Title: A0A0D9S4E1 (Phosphatidylethanolamine-binding protein 1) in Chlorocebus sabaeus

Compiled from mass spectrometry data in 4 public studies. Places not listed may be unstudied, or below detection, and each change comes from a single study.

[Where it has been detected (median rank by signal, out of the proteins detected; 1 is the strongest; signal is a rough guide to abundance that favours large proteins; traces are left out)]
• COS-7 cells	rank 260 of 7900 (1 study)
• Vero E6 cells	rank 210 of 5100 (2 studies, 180 to 240)
• Vero E6 cells (Chlorocebus sabaeus with Severe acute respiratory syndrome coronavirus 2)	rank 370 of 4400 (3 studies, 240 to 370)